## Staphylococcus aureus SAOUHSC_02121 (CamS family sex pheromone protein) [Q2FWY6]

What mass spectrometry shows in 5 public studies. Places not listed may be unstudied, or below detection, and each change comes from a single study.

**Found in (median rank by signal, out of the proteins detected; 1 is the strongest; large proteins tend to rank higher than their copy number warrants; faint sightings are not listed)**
* cultured cells	no. 600 of 1500 (5 studies, 480 to 750)

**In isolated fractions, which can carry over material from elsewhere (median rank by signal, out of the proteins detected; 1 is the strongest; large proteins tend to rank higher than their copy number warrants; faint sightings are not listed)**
* cultured cells, cell surface	no. 200 of 750 (1 study)

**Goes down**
* ciprofloxacin-resistant Staphylococcus aureus (strain NCTC 8325 background) | A549 cell infection environment vs TSB medium | 1.5x (n=3)